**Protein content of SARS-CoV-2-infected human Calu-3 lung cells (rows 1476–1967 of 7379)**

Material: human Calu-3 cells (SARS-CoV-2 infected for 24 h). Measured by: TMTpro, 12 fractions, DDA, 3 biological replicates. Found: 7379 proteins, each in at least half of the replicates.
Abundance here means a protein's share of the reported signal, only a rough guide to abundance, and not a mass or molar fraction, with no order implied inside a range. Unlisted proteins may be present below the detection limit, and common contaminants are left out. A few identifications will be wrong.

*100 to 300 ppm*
ABCB1 (ATP-dependent translocase ABCB1); ABCF2 (ATP-binding cassette sub-family F member 2); ACADM (Medium-chain specific acyl-CoA dehydrogenase, mitochondrial); ACBD3 (Golgi resident protein GCP60); ACSL1 (Long-chain-fatty-acid--CoA ligase 1); ADAM9 (Disintegrin and metalloproteinase domain-containing protein 9); ADD3 (Gamma-adducin); ADPGK (ADP-dependent glucokinase).
ADRM1 (Proteasomal ubiquitin receptor ADRM1); AGL (Glycogen debranching enzyme); AKR1A1 (Aldo-keto reductase family 1 member A1); AKR7A2 (Aflatoxin B1 aldehyde reductase member 2); ALDH3A2 (Aldehyde dehydrogenase family 3 member A2); ALG5 (Dolichyl-phosphate beta-glucosyltransferase); ANK3 (Ankyrin-3); ARF5 (ADP-ribosylation factor 5).
ARL6IP1 (ADP-ribosylation factor-like protein 6-interacting protein 1); ARL8B (ADP-ribosylation factor-like protein 8B); ARMC10 (Armadillo repeat-containing protein 10); ASH2L (Set1/Ash2 histone methyltransferase complex subunit ASH2); ATP6AP1 (V-type proton ATPase subunit S1); ATP6V0A1 (V-type proton ATPase 116 kDa subunit a 1); BAZ1B (Tyrosine-protein kinase BAZ1B); BMS1 (Ribosome biogenesis protein BMS1 homolog).
CARMIL1 (F-actin-uncapping protein LRRC16A); CD151 (CD151 antigen); CDC73 (Parafibromin); CDH17 (Cadherin-17); CHLSN (Protein cholesin); CHMP2A (Charged multivesicular body protein 2a); CHMP4B (Charged multivesicular body protein 4b); CHP1 (Calcineurin B homologous protein 1).
CHTOP (Chromatin target of PRMT1 protein); CISD1 (CDGSH iron-sulfur domain-containing protein 1); CMPK1 (UMP-CMP kinase); CNPY2 (Protein canopy homolog 2); CNPY3 (Protein canopy homolog 3); COX7A2L (Cytochrome c oxidase subunit 7A2-like, mitochondrial); CPD (Carboxypeptidase D); CPOX (Oxygen-dependent coproporphyrinogen-III oxidase, mitochondrial).
CSNK1A1 (Casein kinase I isoform alpha); CSNK2B (Casein kinase II subunit beta); CSRP1 (Cysteine and glycine-rich protein 1); CSTF1 (Cleavage stimulation factor subunit 1); CSTF2 (Cleavage stimulation factor subunit 2); CUL3 (Cullin-3); CYB5A (Cytochrome b5); DDX52 (Probable ATP-dependent RNA helicase DDX52).
DNAJC13 (DnaJ homolog subfamily C member 13); DNAJC19 (Mitochondrial import inner membrane translocase subunit TIM14); DNAJC3 (DnaJ homolog subfamily C member 3); DNTTIP2 (Deoxynucleotidyltransferase terminal-interacting protein 2); EHD4 (EH domain-containing protein 4); EIF4H (Eukaryotic translation initiation factor 4H); EMC1 (ER membrane protein complex subunit 1); ENAH (Protein enabled homolog).
EPS8L2 (Epidermal growth factor receptor kinase substrate 8-like protein 2); ERH (Enhancer of rudimentary homolog); ERMP1 (Endoplasmic reticulum metallopeptidase 1); F11R (Junctional adhesion molecule A); FABP5 (Fatty acid-binding protein 5); FAHD1 (Oxaloacetate tautomerase FAHD1, mitochondrial); FAHD2A (Oxaloacetate tautomerase FAHD2A, mitochondrial); FAM120A (Constitutive coactivator of PPAR-gamma-like protein 1).
FAM50A (Protein FAM50A); GALE (UDP-glucose 4-epimerase); GALNT1 (Polypeptide N-acetylgalactosaminyltransferase 1); GALNT3 (Polypeptide N-acetylgalactosaminyltransferase 3); GAR1 (H/ACA ribonucleoprotein complex subunit 1); GBF1 (Golgi-specific brefeldin A-resistance guanine nucleotide exchange factor 1); GET3 (ATPase GET3); GLB1 (Beta-galactosidase).
GMDS (GDP-mannose 4,6 dehydratase); GNB1 (Guanine nucleotide-binding protein G(I)/G(S)/G(T) subunit beta-1); GNPDA1 (Glucosamine-6-phosphate deaminase 1); GOLGA4 (Golgin subfamily A member 4); GRB2 (Growth factor receptor-bound protein 2); GRWD1 (Glutamate-rich WD repeat-containing protein 1); GTF3C4 (General transcription factor 3C polypeptide 4); H1-1 (Histone H1.1).
H2AC6 (Histone H2A type 1-C); HARS2 (Histidine--tRNA ligase, mitochondrial); HAT1 (Histone acetyltransferase type B catalytic subunit); HCCS (Holocytochrome c-type synthase); HGS (Hepatocyte growth factor-regulated tyrosine kinase substrate); HMGN1 (Non-histone chromosomal protein HMG-14); HNRNPLL (Heterogeneous nuclear ribonucleoprotein L-like); HSPA4L (Heat shock 70 kDa protein 4L).
IDH3G (Isocitrate dehydrogenase [NAD] subunit gamma, mitochondrial); ILKAP (Integrin-linked kinase-associated serine/threonine phosphatase 2C); ISYNA1 (Inositol-3-phosphate synthase 1); ITPRID2 (Protein ITPRID2); KDM1A (Lysine-specific histone demethylase 1A); KDM3B (Lysine-specific demethylase 3B); KIF2A (Kinesin-like protein KIF2A); LAMP2 (Lysosome-associated membrane glycoprotein 2).
LARP4B (La-related protein 4B); LIN7C (Protein lin-7 homolog C); LSR (Lipolysis-stimulated lipoprotein receptor); LYPLA2 (Acyl-protein thioesterase 2); M6PR (Cation-dependent mannose-6-phosphate receptor); MAK16 (Protein MAK16 homolog); MICU1 (Calcium uptake protein 1, mitochondrial); MIX23 (Protein MIX23).
MPHOSPH10 (U3 small nucleolar ribonucleoprotein protein MPP10); MPP7 (MAGUK p55 subfamily member 7); MPRIP (Myosin phosphatase Rho-interacting protein); MRE11 (Double-strand break repair protein MRE11); MRPL11 (Large ribosomal subunit protein uL11m); MRPL13 (Large ribosomal subunit protein uL13m); MRPL43 (Large ribosomal subunit protein mL43); MRPL46 (Large ribosomal subunit protein mL46).
MRPL48 (Large ribosomal subunit protein mL48); MRPS34 (Small ribosomal subunit protein mS34); MRPS7 (Small ribosomal subunit protein uS7m); MRPS9 (Small ribosomal subunit protein uS9m); MTHFD2 (Bifunctional methylenetetrahydrofolate dehydrogenase/cyclohydrolase, mitochondrial); MYO18A (Unconventional myosin-XVIIIa); NAP1L4 (Nucleosome assembly protein 1-like 4); NAPRT (Nicotinate phosphoribosyltransferase).
NDUFA4 (Cytochrome c oxidase subunit NDUFA4); NDUFA7 (NADH dehydrogenase [ubiquinone] 1 alpha subcomplex subunit 7); NDUFB10 (NADH dehydrogenase [ubiquinone] 1 beta subcomplex subunit 10); NDUFS6 (NADH dehydrogenase [ubiquinone] iron-sulfur protein 6, mitochondrial); NFS1 (Cysteine desulfurase); NLRP2 (NACHT, LRR and PYD domains-containing protein 2); NOC3L (Nucleolar complex protein 3 homolog); NOL6 (Nucleolar protein 6).
NPTN (Neuroplastin); NRDC (Nardilysin); NUDCD1 (NudC domain-containing protein 1); NUP88 (Nuclear pore complex protein Nup88); NUTF2 (Nuclear transport factor 2); OGT (UDP-N-acetylglucosamine--peptide N-acetylglucosaminyltransferase 110 kDa subunit); OSBPL8 (Oxysterol-binding protein-related protein 8); OXCT1 (Succinyl-CoA:3-ketoacid coenzyme A transferase 1, mitochondrial).
PARN (Poly(A)-specific ribonuclease PARN); PCBP2 (Poly(rC)-binding protein 2); PCK2 (Phosphoenolpyruvate carboxykinase [GTP], mitochondrial); PCNP (PEST proteolytic signal-containing nuclear protein); PDCD10 (Programmed cell death protein 10); PDIA5 (Protein disulfide-isomerase A5); PDLIM7 (PDZ and LIM domain protein 7); PFKL (ATP-dependent 6-phosphofructokinase, liver type).
PGLS (6-phosphogluconolactonase); PGM3 (Phosphoacetylglucosamine mutase); PGRMC2 (Membrane-associated progesterone receptor component 2); PHF3 (PHD finger protein 3); PHF6 (PHD finger protein 6); PLOD2 (Procollagen-lysine,2-oxoglutarate 5-dioxygenase 2); PLRG1 (Pleiotropic regulator 1); PNPO (Pyridoxine-5'-phosphate oxidase).
POLR1B (DNA-directed RNA polymerase I subunit RPA2); PPP1R8 (Nuclear inhibitor of protein phosphatase 1); PSAP (Prosaposin); PSMB8 (Proteasome subunit beta type-8); PTCD3 (Small ribosomal subunit protein mS39); PUS1 (Pseudouridylate synthase 1 homolog); PWP2 (Periodic tryptophan protein 2 homolog); PYCR2 (Pyrroline-5-carboxylate reductase 2).
RAB11FIP1 (Rab11 family-interacting protein 1); RAB3GAP2 (Rab3 GTPase-activating protein non-catalytic subunit); RAP1B (Ras-related protein Rap-1b); RASA1 (Ras GTPase-activating protein 1); RBM10 (RNA-binding protein 10); RBM22 (Pre-mRNA-splicing factor RBM22); RBM8A (RNA-binding protein 8A); RCL1 (RNA 3'-terminal phosphate cyclase-like protein).
REXO2 (Oligoribonuclease, mitochondrial); RFC2 (Replication factor C subunit 2); RHOG (Rho-related GTP-binding protein RhoG); RIC8A (Chaperone Ric-8A); RIDA (2-iminobutanoate/2-iminopropanoate deaminase); RNF20 (E3 ubiquitin-protein ligase BRE1A); ROCK1 (Rho-associated protein kinase 1); RPA2 (Replication protein A 32 kDa subunit).
RPAP3 (RNA polymerase II-associated protein 3); RPL26 (Large ribosomal subunit protein uL24); RPL36 (Large ribosomal subunit protein eL36); RPLP1 (Large ribosomal subunit protein P1); RPS28 (Small ribosomal subunit protein eS28); RSF1 (Remodeling and spacing factor 1); SARS1 (Serine--tRNA ligase, cytoplasmic); SARS2 (Serine--tRNA ligase, mitochondrial).
SCCPDH (Saccharopine dehydrogenase-like oxidoreductase); SDF2L1 (Stromal cell-derived factor 2-like protein 1); SEC13 (Protein SEC13 homolog); SEH1L (Nucleoporin SEH1); SHROOM3 (Protein Shroom3); SKP1 (S-phase kinase-associated protein 1); SLC25A6 (ADP/ATP translocase 3); SNRNP40 (U5 small nuclear ribonucleoprotein 40 kDa protein).
SNRPC (U1 small nuclear ribonucleoprotein C); SNX5 (Sorting nexin-5); SPTLC2 (Serine palmitoyltransferase 2); SRI (Sorcin); SRRM1 (Serine/arginine repetitive matrix protein 1); SRSF4 (Serine/arginine-rich splicing factor 4); STARD3 (StAR-related lipid transfer protein 3); STRN (Striatin).
SUN1 (SUN domain-containing protein 1); SUPV3L1 (ATP-dependent RNA helicase SUPV3L1, mitochondrial); TAP2 (Antigen peptide transporter 2); THBS1 (Thrombospondin-1); THOC5 (THO complex subunit 5); THUMPD1 (THUMP domain-containing protein 1); TM9SF2 (Transmembrane 9 superfamily member 2); TM9SF4 (Transmembrane 9 superfamily member 4).
TRIP11 (Thyroid receptor-interacting protein 11); TUBA1C (Tubulin alpha-1C chain); TUBB6 (Tubulin beta-6 chain); TXNDC12 (Thioredoxin domain-containing protein 12); UBE2V1 (Ubiquitin-conjugating enzyme E2 variant 1); UBE4A (Ubiquitin conjugation factor E4 A); UCHL5 (Ubiquitin carboxyl-terminal hydrolase isozyme L5); UQCRH (Cytochrome b-c1 complex subunit 6, mitochondrial).
USP9X (Ubiquitin carboxyl-terminal hydrolase 9X); VPS29 (Vacuolar protein sorting-associated protein 29); WBP11 (WW domain-binding protein 11); WDHD1 (WD repeat and HMG-box DNA-binding protein 1); WDR3 (WD repeat-containing protein 3); WDR43 (WD repeat-containing protein 43); WDR5 (WD repeat-containing protein 5); XPOT (Exportin-T).
YBX1 (Y-box-binding protein 1); ZC3H14 (Zinc finger CCCH domain-containing protein 14); ZW10 (Centromere/kinetochore protein zw10 homolog); ZYX (Zyxin).

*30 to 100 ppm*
ABHD10 (Palmitoyl-protein thioesterase ABHD10, mitochondrial); ABHD11 (sn-1-specific diacylglycerol lipase ABHD11); ACBD5 (Acyl-CoA-binding domain-containing protein 5); ACTN2 (Alpha-actinin-2); ACTR1A (Alpha-centractin); ACY1 (Aminoacylase-1); AGK (Acylglycerol kinase, mitochondrial); ALDH16A1 (Aldehyde dehydrogenase family 16 member A1); ALDH1A1 (Aldehyde dehydrogenase 1A1); ALDH1A2 (Retinal dehydrogenase 2); ALDH5A1 (Succinate-semialdehyde dehydrogenase, mitochondrial); ANO6 (Anoctamin-6); AP1M1 (AP-1 complex subunit mu-1); AQR (RNA helicase aquarius); ARF6 (ADP-ribosylation factor 6); ARFGAP3 (ADP-ribosylation factor GTPase-activating protein 3); ARFGEF2 (Brefeldin A-inhibited guanine nucleotide-exchange protein 2); ARFIP1 (Arfaptin-1); ARGLU1 (Arginine and glutamate-rich protein 1); ARID1A (AT-rich interactive domain-containing protein 1A); ARL1 (ADP-ribosylation factor-like protein 1); ARPC5L (Actin-related protein 2/3 complex subunit 5-like protein).
ASNS (Asparagine synthetase [glutamine-hydrolyzing]); ATXN10 (Ataxin-10); ATXN2 (Ataxin-2); BDH1 (D-beta-hydroxybutyrate dehydrogenase, mitochondrial); BIN1 (Myc box-dependent-interacting protein 1); BLMH (Bleomycin hydrolase); BLVRB (Flavin reductase (NADPH)); C8orf82 (UPF0598 protein C8orf82); CAB39 (Calcium-binding protein 39); CARS1 (Cysteine--tRNA ligase, cytoplasmic); CCDC124 (Coiled-coil domain-containing protein 124); CCDC86 (Coiled-coil domain-containing protein 86); CDK11B (Cyclin-dependent kinase 11B); CENPV (Centromere protein V); CES1 (Liver carboxylesterase 1); CHMP1A (Charged multivesicular body protein 1a); CHMP2B (Charged multivesicular body protein 2b); CIAPIN1 (Anamorsin); CLASP1 (CLIP-associating protein 1); CLIC4 (Chloride intracellular channel protein 4); CLPTM1L (Lipid scramblase CLPTM1L); CNBP (CCHC-type zinc finger nucleic acid binding protein).
COQ9 (Ubiquinone biosynthesis protein COQ9, mitochondrial); CPSF2 (Cleavage and polyadenylation specificity factor subunit 2); CPVL (Probable serine carboxypeptidase CPVL); CRELD2 (Protein disulfide isomerase CRELD2); CRYBG1 (Beta/gamma crystallin domain-containing protein 1); CTSZ (Cathepsin Z); CXCL5 (C-X-C motif chemokine 5); CYFIP1 (Cytoplasmic FMR1-interacting protein 1); CYP51A1 (Lanosterol 14-alpha demethylase); DAD1 (Dolichyl-diphosphooligosaccharide--protein glycosyltransferase subunit DAD1); DBT (Lipoamide acyltransferase component of branched-chain alpha-keto acid dehydrogenase complex, mitochondrial); DDAH2 (Putative hydrolase DDAH2); DDX19A (ATP-dependent RNA helicase DDX19A); DDX56 (Probable ATP-dependent RNA helicase DDX56); DECR2 (Peroxisomal 2,4-dienoyl-CoA reductase [(3E)-enoyl-CoA-producing]); DHRS7 (Dehydrogenase/reductase SDR family member 7); DHX16 (Pre-mRNA-splicing factor ATP-dependent RNA helicase DHX16); DHX29 (ATP-dependent RNA helicase DHX29); DHX38 (Pre-mRNA-splicing factor ATP-dependent RNA helicase PRP16); DIS3 (Exosome complex exonuclease RRP44); DNAJA3 (DnaJ homolog subfamily A member 3, mitochondrial); DNM2 (Dynamin-2).
DPM1 (Dolichol-phosphate mannosyltransferase subunit 1); DSC2 (Desmocollin-2); DYNC1LI1 (Cytoplasmic dynein 1 light intermediate chain 1); ECE1 (Endothelin-converting enzyme 1); EEF1E1 (Eukaryotic translation elongation factor 1 epsilon-1); EIF2B1 (Translation initiation factor eIF2B subunit alpha); EIF3J (Eukaryotic translation initiation factor 3 subunit J); EIF6 (Eukaryotic translation initiation factor 6); ELAC2 (Zinc phosphodiesterase ELAC protein 2); ELOVL1 (Very long chain fatty acid elongase 1); EMD (Emerin); EPB41L1 (Band 4.1-like protein 1); ERBIN (Erbin); ERGIC2 (Endoplasmic reticulum-Golgi intermediate compartment protein 2); ERGIC3 (Endoplasmic reticulum-Golgi intermediate compartment protein 3); ESRP1 (Epithelial splicing regulatory protein 1); ETHE1 (Persulfide dioxygenase ETHE1, mitochondrial); FASTKD2 (FAST kinase domain-containing protein 2, mitochondrial); FNBP1L (Formin-binding protein 1-like); FUT8 (Alpha-(1,6)-fucosyltransferase); G3BP2 (Ras GTPase-activating protein-binding protein 2); GALNT4 (Polypeptide N-acetylgalactosaminyltransferase 4).
GATAD2A (Transcriptional repressor p66-alpha); GDI1 (Rab GDP dissociation inhibitor alpha); GGCT (Gamma-glutamylcyclotransferase); GNAI3 (Guanine nucleotide-binding protein G(i) subunit alpha-3); GNB2 (Guanine nucleotide-binding protein G(I)/G(S)/G(T) subunit beta-2); GNL1 (Guanine nucleotide-binding protein-like 1); GNPAT (Dihydroxyacetone phosphate acyltransferase); GOLGA2 (Golgin subfamily A member 2); GPS1 (COP9 signalosome complex subunit 1); GTF2F2 (General transcription factor IIF subunit 2); GTF3C3 (General transcription factor 3C polypeptide 3); H3C15 (Histone H3.2); HARS1 (Histidine--tRNA ligase, cytoplasmic); HDGFL2 (Hepatoma-derived growth factor-related protein 2); HMGCL (Hydroxymethylglutaryl-CoA lyase, mitochondrial); IL1RAP (Interleukin-1 receptor accessory protein); ILVBL (2-hydroxyacyl-CoA lyase 2); IST1 (IST1 homolog); ITGB5 (Integrin beta-5); IVD (Isovaleryl-CoA dehydrogenase, mitochondrial); IWS1 (Protein IWS1 homolog); KGD4 (Alpha-ketoglutarate dehydrogenase component 4).
KHDRBS3 (KH domain-containing, RNA-binding, signal transduction-associated protein 3); KIF4A (Chromosome-associated kinesin KIF4A); KIFBP (KIF-binding protein); LAMP1 (Lysosome-associated membrane glycoprotein 1); LIG1 (DNA ligase 1); LIG3 (DNA ligase 3); LSM2 (U6 snRNA-associated Sm-like protein LSm2); LYAR (Cell growth-regulating nucleolar protein); MAD2L1 (Mitotic spindle assembly checkpoint protein MAD2A); MAP2K1 (Dual specificity mitogen-activated protein kinase kinase 1); MAP7 (Ensconsin); MICAL2 ([F-actin]-monooxygenase MICAL2); MRPL30 (Large ribosomal subunit protein uL30m); MRPL38 (Large ribosomal subunit protein mL38); MRPL49 (Large ribosomal subunit protein mL49); MRPL9 (Large ribosomal subunit protein bL9m); MRPS23 (Small ribosomal subunit protein mS23); MRPS31 (Small ribosomal subunit protein mS31); MRPS5 (Small ribosomal subunit protein uS5m); MRRF (Ribosome-recycling factor, mitochondrial); MSMO1 (Methylsterol monooxygenase 1); MTHFR (Methylenetetrahydrofolate reductase (NADPH)).
MTPAP (Poly(A) RNA polymerase, mitochondrial); MTX2 (Metaxin-2); MVD (Diphosphomevalonate decarboxylase); NAA10 (N-alpha-acetyltransferase 10); NAPG (Gamma-soluble NSF attachment protein); NBAS (NBAS subunit of NRZ tethering complex); NCAPG (Condensin complex subunit 3); NCSTN (Nicastrin); NDUFA10 (NADH dehydrogenase [ubiquinone] 1 alpha subcomplex subunit 10, mitochondrial); NDUFA12 (NADH dehydrogenase [ubiquinone] 1 alpha subcomplex subunit 12); NF2 (Merlin); NHP2 (H/ACA ribonucleoprotein complex subunit 2); NIPBL (Nipped-B-like protein); NOL11 (Nucleolar protein 11); NOP14 (Nucleolar protein 14); NPC2 (NPC intracellular cholesterol transporter 2); NSA2 (Ribosome biogenesis protein NSA2 homolog); NT5C3A (Cytosolic 5'-nucleotidase 3A); NT5DC2 (5'-nucleotidase domain-containing protein 2); NUCB2 (Nucleobindin-2); NUP188 (Nucleoporin NUP188); NUP37 (Nucleoporin Nup37).
NUP54 (Nucleoporin p54); NUP62 (Nuclear pore glycoprotein p62); NXF1 (Nuclear RNA export factor 1); OCIAD1 (OCIA domain-containing protein 1); OSBPL3 (Oxysterol-binding protein-related protein 3); OXA1L (Mitochondrial inner membrane protein OXA1L); PAK1IP1 (p21-activated protein kinase-interacting protein 1); PALS2 (Protein PALS2); PAPOLA (Poly(A) polymerase alpha); PAPSS1 (Bifunctional 3'-phosphoadenosine 5'-phosphosulfate synthase 1); PARD6B (Partitioning defective 6 homolog beta); PAWR (PRKC apoptosis WT1 regulator protein); PBDC1 (Protein PBDC1); PBK (Lymphokine-activated killer T-cell-originated protein kinase); PBRM1 (Protein polybromo-1); PDAP1 (28 kDa heat- and acid-stable phosphoprotein); PELP1 (Proline-, glutamic acid- and leucine-rich protein 1); PFKFB2 (6-phosphofructo-2-kinase/fructose-2,6-bisphosphatase 2); PHIP (PH-interacting protein); PIGS (GPI-anchor transamidase component PIGS); PIN1 (Peptidyl-prolyl cis-trans isomerase NIMA-interacting 1); PLEKHA7 (Pleckstrin homology domain-containing family A member 7).
POLD1 (DNA polymerase delta catalytic subunit); POLDIP2 (Polymerase delta-interacting protein 2); POP1 (Ribonucleases P/MRP protein subunit POP1); PPME1 (Protein phosphatase methylesterase 1); PPP1CA (Serine/threonine-protein phosphatase PP1-alpha catalytic subunit); PPP6C (Serine/threonine-protein phosphatase 6 catalytic subunit); PRKAG1 (5'-AMP-activated protein kinase subunit gamma-1); PRPS1 (Ribose-phosphate pyrophosphokinase 1); PSAT1 (Phosphoserine aminotransferase); PSMD9 (26S proteasome non-ATPase regulatory subunit 9); PTBP3 (Polypyrimidine tract-binding protein 3); PTK7 (Inactive tyrosine-protein kinase 7); PURA (Transcriptional activator protein Pur-alpha); PVR (Poliovirus receptor); QPRT (Nicotinate-nucleotide pyrophosphorylase [carboxylating]); RAB25 (Ras-related protein Rab-25); RAB35 (Ras-related protein Rab-35); RAD21 (Double-strand-break repair protein rad21 homolog); RB1 (Retinoblastoma-associated protein); RBM15 (RNA-binding protein 15); RBM27 (RNA-binding protein 27); RBM3 (RNA-binding protein 3).
RCN2 (Reticulocalbin-2); RETSAT (All-trans-retinol 13,14-reductase); REXO4 (RNA exonuclease 4); RHEB (GTP-binding protein Rheb); RP2 (Protein XRP2); RPF2 (Ribosome production factor 2 homolog); RPL7L1 (Ribosomal protein uL30-like); RPRD1B (Regulation of nuclear pre-mRNA domain-containing protein 1B); RPS6KA3 (Ribosomal protein S6 kinase alpha-3); RRP15 (RRP15-like protein); RRS1 (Ribosome biogenesis regulatory protein homolog); SCYL2 (SCY1-like protein 2); SDF2 (Stromal cell-derived factor 2); SEC11A (Signal peptidase complex catalytic subunit SEC11A); SEC16A (Protein transport protein Sec16A); SEC23B (Protein transport protein Sec23B); SEL1L (Protein sel-1 homolog 1); SEPTIN11 (Septin-11); SKIC8 (Superkiller complex protein 8); SLC2A1 (Solute carrier family 2, facilitated glucose transporter member 1); SLC33A1 (Acetyl-coenzyme A transporter 1); SLC35B2 (Adenosine 3'-phospho 5'-phosphosulfate transporter 1).
SLC7A11 (Cystine/glutamate transporter); SLC7A5 (Large neutral amino acids transporter small subunit 1); SLK (STE20-like serine/threonine-protein kinase); SMARCD2 (SWI/SNF-related matrix-associated actin-dependent regulator of chromatin subfamily D member 2); SNAP23 (Synaptosomal-associated protein 23); SNCA (Alpha-synuclein); SNRPB2 (U2 small nuclear ribonucleoprotein B''); SNX27 (Sorting nexin-27); SPCS3 (Signal peptidase complex subunit 3); SPRYD4 (SPRY domain-containing protein 4); STAG2 (Cohesin subunit SA-2); STX7 (Syntaxin-7); SURF6 (Surfeit locus protein 6); TAP1 (Antigen peptide transporter 1); TBCB (Tubulin-folding cofactor B); TCEA1 (Transcription elongation factor A protein 1); THOC3 (THO complex subunit 3); TKFC (Triokinase/FMN cyclase); TM9SF1 (Transmembrane 9 superfamily member 1); TMEM109 (Voltage-gated monoatomic cation channel TMEM109); TNPO3 (Transportin-3); TOR4A (Torsin-4A).
TPM4 (Tropomyosin alpha-4 chain); TRAM1 (Translocating chain-associated membrane protein 1); TRIOBP (TRIO and F-actin-binding protein); TRIP12 (E3 ubiquitin-protein ligase TRIP12); TRNT1 (CCA tRNA nucleotidyltransferase 1, mitochondrial); TUBB3 (Tubulin beta-3 chain); TXN2 (Thioredoxin, mitochondrial); TXNDC17 (Thioredoxin domain-containing protein 17); UBA3 (NEDD8-activating enzyme E1 catalytic subunit); UBE2L3 (Ubiquitin-conjugating enzyme E2 L3); UCHL3 (Ubiquitin carboxyl-terminal hydrolase isozyme L3); UNC45A (Protein unc-45 homolog A); UQCR10 (Cytochrome b-c1 complex subunit 9); UQCRQ (Cytochrome b-c1 complex subunit 8); USP39 (Ubiquitin carboxyl-terminal hydrolase 39); UTP15 (U3 small nucleolar RNA-associated protein 15 homolog); VPS4B (Vacuolar protein sorting-associated protein 4B); WDR33 (pre-mRNA 3' end processing protein WDR33); WDR46 (WD repeat-containing protein 46); WDR82 (WD repeat-containing protein 82); YME1L1 (ATP-dependent zinc metalloprotease YME1L1); ZNF326 (DBIRD complex subunit ZNF326).